Title: plexin D1 (PLXND1), Sus scrofa [A0A5G2QWP0]

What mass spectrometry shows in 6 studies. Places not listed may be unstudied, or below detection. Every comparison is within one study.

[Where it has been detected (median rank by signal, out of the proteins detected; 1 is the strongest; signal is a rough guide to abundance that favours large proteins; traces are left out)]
- anterior pituitary cells: #1900 of 6400 (1 study)
- endometrium: #2600 of 5100 (1 study)
- caudate nucleus: #2900 of 5100 (1 study)
- lung: #2700 of 4600 (1 study)
- lung: #3300 of 6100 (1 study)
- right ventricle: #3000 of 5000 (1 study)
- right atrium: #3100 of 5200 (1 study)
- left atrium: #3300 of 5200 (1 study)
- left ventricle: #3200 of 5000 (1 study)